== Bos taurus DCTN3 – Dynactin subunit 3 [Q0P5A1] ==

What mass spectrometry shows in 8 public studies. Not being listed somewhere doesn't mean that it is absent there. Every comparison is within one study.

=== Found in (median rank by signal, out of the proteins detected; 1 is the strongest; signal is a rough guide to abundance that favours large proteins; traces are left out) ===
- sperm  #1200 of 2500 (1 study)
- submandibular gland  #1300 of 3100 (1 study)
- rumen epithelium  #1400 of 3000 (1 study)
- kidney  #2000 of 5200 (1 study)
- arcuate nucleus  #2000 of 4300 (1 study)
- anterior pituitary  #2100 of 3800 (1 study)
- testis  #2700 of 4400 (1 study)

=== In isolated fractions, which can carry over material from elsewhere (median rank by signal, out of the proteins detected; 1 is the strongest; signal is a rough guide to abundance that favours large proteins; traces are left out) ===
- ovarian medulla, decellularized extracellular matrix  #440 of 2200 (1 study)
- oviduct, decellularized extracellular matrix  #520 of 2500 (1 study)
- endometrium, decellularized extracellular matrix  #530 of 1900 (1 study)
- ovarian cortex, decellularized extracellular matrix  #530 of 1900 (1 study)